== srp72 Signal recognition particle subunit srp72, Schizosaccharomyces pombe ==

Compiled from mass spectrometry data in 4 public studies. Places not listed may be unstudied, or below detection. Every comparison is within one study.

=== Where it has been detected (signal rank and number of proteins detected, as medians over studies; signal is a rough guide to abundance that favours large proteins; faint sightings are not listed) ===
cultured cells | no. 770 of 2400 (3 studies, 480 to 790)

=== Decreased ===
Schizosaccharomyces pombe whole-cell lysates | phosphate-free medium for 12 h vs before starvation | 1.4x
Schizosaccharomyces pombe whole-cell lysates | phosphate-free medium for 24 h vs before starvation | 1.4x